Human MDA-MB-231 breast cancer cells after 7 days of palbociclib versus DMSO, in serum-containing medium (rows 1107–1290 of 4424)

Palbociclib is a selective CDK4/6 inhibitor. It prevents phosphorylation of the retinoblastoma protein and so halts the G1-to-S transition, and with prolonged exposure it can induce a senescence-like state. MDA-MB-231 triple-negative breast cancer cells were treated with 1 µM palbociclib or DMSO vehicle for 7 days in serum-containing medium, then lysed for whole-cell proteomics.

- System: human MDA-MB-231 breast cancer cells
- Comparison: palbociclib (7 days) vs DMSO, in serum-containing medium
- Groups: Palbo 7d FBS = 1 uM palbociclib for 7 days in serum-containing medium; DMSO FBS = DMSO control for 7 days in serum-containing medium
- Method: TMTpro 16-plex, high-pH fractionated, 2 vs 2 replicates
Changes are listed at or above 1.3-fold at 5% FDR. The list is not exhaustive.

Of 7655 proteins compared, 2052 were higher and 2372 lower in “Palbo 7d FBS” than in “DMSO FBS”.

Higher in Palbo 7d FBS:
RAB4B (Ras-related protein Rab-4B): 1.9-fold, 2/2 agree, q=9e-06; CTSB (Cathepsin B): 1.9-fold, 2/2 agree, q=4e-06; KIAA0319L (Dyslexia-associated protein KIAA0319-like protein): 1.9-fold, 2/2 agree, q=2e-06; SLC7A5 (Large neutral amino acids transporter small subunit 1): 1.9-fold, 2/2 agree, q=9e-06; LAMA3 (Laminin subunit alpha-3): 1.9-fold, 2/2 agree, q=0.0005; PPP1R7 (Protein phosphatase 1 regulatory subunit 7): 1.9-fold, 2/2 agree, q=6e-06; UBTD1 (Ubiquitin domain-containing protein 1): 1.9-fold, 2/2 agree, q=4e-06; CSRP1 (Cysteine and glycine-rich protein 1): 1.9-fold, 2/2 agree, q=1e-05; MMAA (Methylmalonic aciduria type A protein, mitochondrial): 1.9-fold, 2/2 agree, q=1e-05; ITGB5 (Integrin beta-5): 1.9-fold, 2/2 agree, q=3e-06; GPC1 (Glypican-1): 1.9-fold, 2/2 agree, q=4e-05; INPPL1 (Phosphatidylinositol 3,4,5-trisphosphate 5-phosphatase 2): 1.9-fold, 2/2 agree, q=2e-06; ACSS3 (Acyl-CoA synthetase short-chain family member 3, mitochondrial): 1.9-fold, 2/2 agree, q=2e-06; TPRG1L (Tumor protein p63-regulated gene 1-like protein): 1.9-fold, 2/2 agree, q=4e-06; ITPR3 (Inositol 1,4,5-trisphosphate-gated calcium channel ITPR3): 1.9-fold, 2/2 agree, q=3e-06; CAPN1 (Calpain-1 catalytic subunit): 1.9-fold, 2/2 agree, q=2e-06; CYP51A1 (Lanosterol 14-alpha demethylase): 1.9-fold, 2/2 agree, q=2e-06; NPEPL1 (Probable aminopeptidase NPEPL1): 1.9-fold, 2/2 agree, q=2e-05; SCAMP4 (Secretory carrier-associated membrane protein 4): 1.9-fold, 2/2 agree, q=2e-06; RABAC1 (Prenylated Rab acceptor protein 1): 1.9-fold, 2/2 agree, q=6e-06.
LPCAT3 (Lysophospholipid acyltransferase 5): 1.9-fold, 2/2 agree, q=9e-06; CCND1 (G1/S-specific cyclin-D1): 1.9-fold, 2/2 agree, q=2e-06; FARP1 (FERM, ARHGEF and pleckstrin domain-containing protein 1): 1.9-fold, 2/2 agree, q=5e-06; B2M (Beta-2-microglobulin): 1.9-fold, 2/2 agree, q=1e-05; NPEPPS (Puromycin-sensitive aminopeptidase): 1.9-fold, 2/2 agree, q=4e-06; DTNA (Dystrobrevin alpha): 1.9-fold, 2/2 agree, q=4e-06; FNDC3B (Fibronectin type III domain-containing protein 3B): 1.9-fold, 2/2 agree, q=2e-06; MYO18A (Unconventional myosin-XVIIIa): 1.9-fold, 2/2 agree, q=2e-06; GNB1 (Guanine nucleotide-binding protein G(I)/G(S)/G(T) subunit beta-1): 1.9-fold, 2/2 agree, q=2e-06; VKORC1 (Vitamin K epoxide reductase complex subunit 1): 1.9-fold, 2/2 agree, q=2e-06; GSTM3 (Glutathione S-transferase Mu 3): 1.9-fold, 2/2 agree, q=2e-06; SLC20A1 (Sodium-dependent phosphate transporter 1): 1.9-fold, 2/2 agree, q=2e-06; MPV17 (Mitochondrial inner membrane protein Mpv17): 1.9-fold, 2/2 agree, q=4e-06; MFSD10 (Major facilitator superfamily domain-containing protein 10): 1.9-fold, 2/2 agree, q=2e-06; GRAMD2B (GRAM domain-containing protein 2B): 1.9-fold, 2/2 agree, q=2e-05; LNPEP (Leucyl-cystinyl aminopeptidase): 1.9-fold, 2/2 agree, q=2e-06; ALDH3B1 (Aldehyde dehydrogenase family 3 member B1): 1.9-fold, 2/2 agree, q=6e-06; HOOK2 (Protein Hook homolog 2): 1.9-fold, 2/2 agree, q=7e-05; CD46 (Membrane cofactor protein): 1.9-fold, 2/2 agree, q=2e-06; ANO10 (Anoctamin-10): 1.9-fold, 2/2 agree, q=2e-06.
KYNU (Kynureninase): 1.8-fold, 2/2 agree, q=0.0001; LAMTOR3 (Ragulator complex protein LAMTOR3): 1.8-fold, 2/2 agree, q=6e-06; ACOT9 (Acyl-coenzyme A thioesterase 9, mitochondrial): 1.8-fold, 2/2 agree, q=2e-06; ACSL5 (Long-chain-fatty-acid--CoA ligase 5): 1.8-fold, 2/2 agree, q=2e-06; PAG1 (Phosphoprotein associated with glycosphingolipid-enriched microdomains 1): 1.8-fold, 2/2 agree, q=2e-05; COX7A2 (Cytochrome c oxidase subunit 7A2, mitochondrial): 1.8-fold, 2/2 agree, q=1e-05; ERO1A (ERO1-like protein alpha): 1.8-fold, 2/2 agree, q=3e-06; TOR1B (Torsin-1B): 1.8-fold, 2/2 agree, q=3e-06; BDH1 (D-beta-hydroxybutyrate dehydrogenase, mitochondrial): 1.8-fold, 2/2 agree, q=2e-06; MGRN1 (E3 ubiquitin-protein ligase MGRN1): 1.8-fold, 2/2 agree, q=7e-05; ARMCX3 (Armadillo repeat-containing X-linked protein 3): 1.8-fold, 2/2 agree, q=3e-06; AKR1C3 (Aldo-keto reductase family 1 member C3): 1.8-fold, 2/2 agree, q=9e-06; IVD (Isovaleryl-CoA dehydrogenase, mitochondrial): 1.8-fold, 2/2 agree, q=3e-06; LRP12 (Low-density lipoprotein receptor-related protein 12): 1.8-fold, 2/2 agree, q=2e-05; RNF14 (E3 ubiquitin-protein ligase RNF14): 1.8-fold, 2/2 agree, q=3e-06; DNAJC5 (DnaJ homolog subfamily C member 5): 1.8-fold, 2/2 agree, q=0.003; SLC52A2 (Solute carrier family 52, riboflavin transporter, member 2): 1.8-fold, 2/2 agree, q=3e-05; SLC9A7 (Sodium/hydrogen exchanger 7): 1.8-fold, 2/2 agree, q=7e-06; SLC39A13 (Zinc transporter ZIP13): 1.8-fold, 2/2 agree, q=7e-05; KDELR3 (ER lumen protein-retaining receptor 3): 1.8-fold, 2/2 agree, q=8e-05.
INF2 (Inverted formin-2): 1.8-fold, 2/2 agree, q=3e-06; STAT6 (Signal transducer and activator of transcription 6): 1.8-fold, 2/2 agree, q=3e-06; GLMP (Glycosylated lysosomal membrane protein): 1.8-fold, 2/2 agree, q=6e-05; ITFG1 (T-cell immunomodulatory protein): 1.8-fold, 2/2 agree, q=3e-05; FDFT1 (Squalene synthase): 1.8-fold, 2/2 agree, q=4e-06; PLCD1 (1-phosphatidylinositol 4,5-bisphosphate phosphodiesterase delta-1): 1.8-fold, 2/2 agree, q=1e-05; SLC4A11 (Solute carrier family 4 member 11): 1.8-fold, 2/2 agree, q=0.0001; GALC (Galactocerebrosidase): 1.8-fold, 2/2 agree, q=3e-06; PMEPA1 (Protein TMEPAI): 1.8-fold, 2/2 agree, q=0.0009; AHCYL2 (Adenosylhomocysteinase 3): 1.8-fold, 2/2 agree, q=7e-06; FAT1 (Protocadherin Fat 1): 1.8-fold, 2/2 agree, q=3e-06; CRIP2 (Cysteine-rich protein 2): 1.8-fold, 2/2 agree, q=4e-06; DNAH10 (Dynein axonemal heavy chain 10): 1.8-fold, 2/2 agree, q=0.05; GLCCI1 (Glucocorticoid-induced transcript 1 protein): 1.8-fold, 2/2 agree, q=0.004; SLC16A3 (Monocarboxylate transporter 4): 1.8-fold, 2/2 agree, q=1e-05; GFM2 (Ribosome-releasing factor 2, mitochondrial): 1.8-fold, 2/2 agree, q=3e-06; RAB6A (Ras-related protein Rab-6A): 1.8-fold, 2/2 agree, q=3e-05; ARHGAP24 (Rho GTPase-activating protein 24): 1.8-fold, 2/2 agree, q=1e-05; SDSL (Serine dehydratase-like): 1.8-fold, 2/2 agree, q=4e-06; QPCTL (Glutaminyl-peptide cyclotransferase-like protein): 1.8-fold, 2/2 agree, q=5e-06.
SRGN (Serglycin): 1.8-fold, 2/2 agree, q=4e-06; CTTN (Src substrate cortactin): 1.8-fold, 2/2 agree, q=3e-06; BRCA2 (Breast cancer type 2 susceptibility protein): 1.8-fold, 2/2 agree, q=2e-05; LAMP1 (Lysosome-associated membrane glycoprotein 1): 1.8-fold, 2/2 agree, q=4e-06; FYN (Tyrosine-protein kinase Fyn): 1.8-fold, 2/2 agree, q=1e-05; OXCT1 (Succinyl-CoA:3-ketoacid coenzyme A transferase 1, mitochondrial): 1.8-fold, 2/2 agree, q=7e-06; RAB11A (Ras-related protein Rab-11A): 1.8-fold, 2/2 agree, q=1e-05; HLA-A (HLA class I histocompatibility antigen, A alpha chain): 1.8-fold, 2/2 agree, q=3e-06; NSDHL (Sterol-4-alpha-carboxylate 3-dehydrogenase, decarboxylating): 1.8-fold, 2/2 agree, q=3e-06; DSG2 (Desmoglein-2): 1.8-fold, 2/2 agree, q=5e-06; LIFR (Leukemia inhibitory factor receptor): 1.8-fold, 2/2 agree, q=0.001; ACACA (Acetyl-CoA carboxylase 1): 1.8-fold, 2/2 agree, q=3e-06.

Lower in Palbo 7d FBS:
PRPF18 (Pre-mRNA-splicing factor 18): 2.1-fold, 2/2 agree, q=1e-06; DDX49 (Probable ATP-dependent RNA helicase DDX49): 2.1-fold, 2/2 agree, q=1e-06; HNRNPH3 (Heterogeneous nuclear ribonucleoprotein H3): 2.1-fold, 2/2 agree, q=3e-06; POLR2K (DNA-directed RNA polymerases I, II, and III subunit RPABC4): 2.1-fold, 2/2 agree, q=4e-06; HNRNPF (Heterogeneous nuclear ribonucleoprotein F): 2.1-fold, 2/2 agree, q=9e-06; RBM6 (RNA-binding protein 6): 2.1-fold, 2/2 agree, q=1e-06; USP39 (Ubiquitin carboxyl-terminal hydrolase 39): 2.1-fold, 2/2 agree, q=1e-06; RBMX (RNA-binding motif protein, X chromosome): 2.1-fold, 2/2 agree, q=2e-06; LBR (Delta(14)-sterol reductase LBR): 2.1-fold, 2/2 agree, q=1e-06; DNAJC15 (DnaJ homolog subfamily C member 15): 2.1-fold, 2/2 agree, q=1e-05; LYAR (Cell growth-regulating nucleolar protein): 2.1-fold, 2/2 agree, q=7e-05; ZCCHC8 (Zinc finger CCHC domain-containing protein 8): 2.1-fold, 2/2 agree, q=2e-06; SP2 (Transcription factor Sp2): 2.1-fold, 2/2 agree, q=7e-06; WDR74 (WD repeat-containing protein 74): 2.1-fold, 2/2 agree, q=1e-06; RBM27 (RNA-binding protein 27): 2.1-fold, 2/2 agree, q=1e-06; CIT (Citron Rho-interacting kinase): 2.1-fold, 2/2 agree, q=1e-06; SMC6 (Structural maintenance of chromosomes protein 6): 2.1-fold, 2/2 agree, q=1e-06; PRKRIP1 (PRKR-interacting protein 1): 2.1-fold, 2/2 agree, q=2e-06; MAD2L2 (Mitotic spindle assembly checkpoint protein MAD2B): 2.1-fold, 2/2 agree, q=2e-05; RBM17 (Splicing factor 45): 2.1-fold, 2/2 agree, q=1e-06; PPWD1 (Peptidylprolyl isomerase domain and WD repeat-containing protein 1): 2.1-fold, 2/2 agree, q=1e-06; DHX30 (ATP-dependent RNA helicase DHX30): 2.1-fold, 2/2 agree, q=1e-06; CCDC137 (Coiled-coil domain-containing protein 137): 2.1-fold, 2/2 agree, q=0.0002; SPDL1 (Protein Spindly): 2.1-fold, 2/2 agree, q=1e-06; MPHOSPH6 (M-phase phosphoprotein 6): 2.1-fold, 2/2 agree, q=2e-06; SCAF4 (SR-related and CTD-associated factor 4): 2.1-fold, 2/2 agree, q=9e-06.
HPF1 (Histone PARylation factor 1): 2.1-fold, 2/2 agree, q=3e-06; PPP4R3B (Serine/threonine-protein phosphatase 4 regulatory subunit 3B): 2.1-fold, 2/2 agree, q=2e-06; KIF18A (Kinesin-like protein KIF18A): 2.1-fold, 2/2 agree, q=2e-05; POLR3F (DNA-directed RNA polymerase III subunit RPC6): 2.1-fold, 2/2 agree, q=1e-06; PPIE (Peptidyl-prolyl cis-trans isomerase E): 2.1-fold, 2/2 agree, q=2e-06; RBM19 (Probable RNA-binding protein 19): 2.1-fold, 2/2 agree, q=1e-06; SRSF7 (Serine/arginine-rich splicing factor 7): 2.1-fold, 2/2 agree, q=1e-06; DDX56 (Probable ATP-dependent RNA helicase DDX56): 2.1-fold, 2/2 agree, q=3e-06; PDS5A (Sister chromatid cohesion protein PDS5 homolog A): 2.1-fold, 2/2 agree, q=1e-06; ZNF407 (Zinc finger protein 407): 2.1-fold, 2/2 agree, q=0.0002; YY1AP1 (YY1-associated protein 1): 2.1-fold, 2/2 agree, q=3e-05; MPHOSPH9 (M-phase phosphoprotein 9): 2.1-fold, 2/2 agree, q=1e-05; SLU7 (Pre-mRNA-splicing factor SLU7): 2.1-fold, 2/2 agree, q=2e-06; ZNF143 (Zinc finger protein 143): 2.1-fold, 2/2 agree, q=1e-05; GEMIN5 (Gem-associated protein 5): 2.1-fold, 2/2 agree, q=1e-06; SGO2 (Shugoshin 2): 2.1-fold, 2/2 agree, q=1e-05; ARL13B (ADP-ribosylation factor-like protein 13B): 2.1-fold, 2/2 agree, q=2e-05; NOB1 (RNA-binding protein NOB1): 2.1-fold, 2/2 agree, q=1e-06; POC1A (POC1 centriolar protein homolog A): 2.1-fold, 2/2 agree, q=3e-05; FSAF1 (40S small subunit processome assembly factor 1): 2.1-fold, 2/2 agree, q=1e-05; AK6 (Adenylate kinase isoenzyme 6): 2.1-fold, 2/2 agree, q=1e-06; NOP53 (Ribosome biogenesis protein NOP53): 2.1-fold, 2/2 agree, q=2e-06; RBM39 (RNA-binding protein 39): 2.1-fold, 2/2 agree, q=1e-06; CBX2 (Chromobox protein homolog 2): 2.1-fold, 2/2 agree, q=1e-05; IQGAP3 (Ras GTPase-activating-like protein IQGAP3): 2.1-fold, 2/2 agree, q=1e-06; DDX50 (ATP-dependent RNA helicase DDX50): 2.1-fold, 2/2 agree, q=1e-06.
GNL3 (Guanine nucleotide-binding protein-like 3): 2.1-fold, 2/2 agree, q=5e-06; DHX16 (Pre-mRNA-splicing factor ATP-dependent RNA helicase DHX16): 2.1-fold, 2/2 agree, q=1e-06; SUPT4H1 (Transcription elongation factor SPT4): 2.1-fold, 2/2 agree, q=2e-06; FAM111A (Serine protease FAM111A): 2.1-fold, 2/2 agree, q=1e-06; YY1 (Transcriptional repressor protein YY1): 2.1-fold, 2/2 agree, q=3e-06; BRIP1 (Fanconi anemia group J protein): 2.1-fold, 2/2 agree, q=2e-06; DROSHA (Ribonuclease 3): 2.1-fold, 2/2 agree, q=8e-05; MDN1 (Midasin): 2.1-fold, 2/2 agree, q=1e-06; RNF40 (E3 ubiquitin-protein ligase BRE1B): 2.1-fold, 2/2 agree, q=2e-06; RNF220 (E3 ubiquitin-protein ligase RNF220): 2.1-fold, 2/2 agree, q=1e-05; PHF20L1 (PHD finger protein 20-like protein 1): 2.1-fold, 2/2 agree, q=1e-05; NUMA1 (Nuclear mitotic apparatus protein 1): 2.1-fold, 2/2 agree, q=4e-06; POGK (Pogo transposable element with KRAB domain): 2.1-fold, 2/2 agree, q=2e-05; PM20D2 (Xaa-Arg dipeptidase): 2.1-fold, 2/2 agree, q=4e-06; PDCD2 (Programmed cell death protein 2): 2.1-fold, 2/2 agree, q=4e-06; ZMAT2 (Zinc finger matrin-type protein 2): 2.1-fold, 2/2 agree, q=1e-06; AEBP2 (Zinc finger protein AEBP2): 2.1-fold, 2/2 agree, q=2e-05; RBIS (Ribosomal biogenesis factor): 2.1-fold, 2/2 agree, q=2e-05; SPTY2D1 (Protein SPT2 homolog): 2.1-fold, 2/2 agree, q=1e-05; EXOSC3 (Exosome complex component RRP40): 2.1-fold, 2/2 agree, q=3e-06; MRGBP (MRG/MORF4L-binding protein): 2.1-fold, 2/2 agree, q=2e-06; GTF2B (Transcription initiation factor IIB): 2.1-fold, 2/2 agree, q=2e-06; FCF1 (rRNA-processing protein FCF1 homolog): 2.1-fold, 2/2 agree, q=2e-05; RPL7L1 (Ribosomal protein uL30-like): 2.1-fold, 2/2 agree, q=2e-06; MFAP1 (Microfibrillar-associated protein 1): 2.1-fold, 2/2 agree, q=2e-05; PRCC (Proline-rich protein PRCC): 2.1-fold, 2/2 agree, q=1e-06.
TSR2 (Pre-rRNA-processing protein TSR2 homolog): 2.1-fold, 2/2 agree, q=2e-06; QTRT1 (Queuine tRNA-ribosyltransferase catalytic subunit 1): 2.1-fold, 2/2 agree, q=1e-06; TBP (TATA-box-binding protein): 2.1-fold, 2/2 agree, q=2e-06; DHX33 (ATP-dependent RNA helicase DHX33): 2.1-fold, 2/2 agree, q=1e-06; IQGAP2 (Ras GTPase-activating-like protein IQGAP2): 2.1-fold, 2/2 agree, q=0.0008; MAD2L1 (Mitotic spindle assembly checkpoint protein MAD2A): 2.1-fold, 2/2 agree, q=1e-06; C5orf24 (UPF0461 protein C5orf24): 2.1-fold, 2/2 agree, q=3e-06; HNRNPAB (Heterogeneous nuclear ribonucleoprotein A/B): 2.1-fold, 2/2 agree, q=5e-06; LUC7L3 (Luc7-like protein 3): 2.1-fold, 2/2 agree, q=4e-06; SF3A1 (Splicing factor 3A subunit 1): 2.1-fold, 2/2 agree, q=4e-06; PA2G4 (Proliferation-associated protein 2G4): 2.1-fold, 2/2 agree, q=4e-06; DHX37 (Probable ATP-dependent RNA helicase DHX37): 2.1-fold, 2/2 agree, q=1e-06; RBM7 (RNA-binding protein 7): 2.1-fold, 2/2 agree, q=6e-06; SRSF10 (Serine/arginine-rich splicing factor 10): 2.1-fold, 2/2 agree, q=4e-06.